Daphnia magna Putative RNA-binding protein squid (APZ42_020053)

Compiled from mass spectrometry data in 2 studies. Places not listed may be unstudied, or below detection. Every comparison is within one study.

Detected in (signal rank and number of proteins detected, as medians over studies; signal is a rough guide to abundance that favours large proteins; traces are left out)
• gut	no. 850 of 5000 (1 study)
• whole body	no. 1400 of 4400 (1 study)
• whole organism	no. 1200 of 2300 (1 study)